== Proteins co-immunoprecipitated with endogenous BRAT1 from human U2OS osteosarcoma cells, compared with BRAT1 knockout cells ==

Endogenous BRAT1 was immunoprecipitated with a BRAT1-specific antibody from human U2OS osteosarcoma cells. The same pull-down from a CRISPR/Cas9 BRAT1 knockout clone served as the background control, so proteins enriched in wild-type precipitates are candidate BRAT1 partners. BRAT1 mutations cause neurodevelopmental and neurodegenerative disease. BRAT1 was first described as an activator of the DNA-damage kinase ATM, but this study instead identifies it as a component of the Integrator complex. Integrator cleaves the 3' ends of small nuclear RNAs, snoRNAs and replication-dependent histone pre-mRNAs.

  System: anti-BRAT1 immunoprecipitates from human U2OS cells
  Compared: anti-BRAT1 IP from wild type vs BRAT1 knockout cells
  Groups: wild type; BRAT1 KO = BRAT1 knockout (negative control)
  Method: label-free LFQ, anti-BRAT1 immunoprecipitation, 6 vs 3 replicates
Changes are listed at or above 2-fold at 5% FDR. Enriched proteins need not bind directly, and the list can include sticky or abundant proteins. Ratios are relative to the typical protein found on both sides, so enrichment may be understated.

Of 120 proteins compared, 3 were enriched.

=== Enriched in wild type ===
  BRAT1 [Q6PJG6] [1400-fold, 6/6 agree]

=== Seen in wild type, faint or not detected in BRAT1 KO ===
  INTS11 [Q5TA45] [6/6 replicates]
  INTS9 [Q9NV88] [5/6 replicates]

Besides the bait, the enriched proteins include INTS9 and INTS11, which together form the catalytic cleavage heterodimer of Integrator, consistent with BRAT1 binding this core module.